## SEC10b, Exocyst complex component SEC10b in Arabidopsis thaliana [X5JB51]

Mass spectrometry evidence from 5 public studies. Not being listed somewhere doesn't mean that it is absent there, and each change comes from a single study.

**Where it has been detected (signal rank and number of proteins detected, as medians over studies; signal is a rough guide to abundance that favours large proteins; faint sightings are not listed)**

  seed [rank 2100 of 7800 (1 study)]
  whole plant [rank 3200 of 10000 (1 study)]
  seedling [rank 3600 of 6800 (1 study)]

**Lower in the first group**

  imbibed (48 h) vs after-ripened seeds, monosomal fraction — seeds of Arabidopsis thaliana accession Cvi-0 — 2.5-fold (n=3)

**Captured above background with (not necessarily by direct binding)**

  YFP-RH3 pull-down vs untransformed control, Pst DC3000 (HopZ1a) inoculated — anti-GFP pull-downs from leaves of adult Arabidopsis thaliana plants inoculated with Pseudomonas syringae pv. tomato DC3000 (HopZ1a) — quantified only in RH3 HopZ1a (n=3)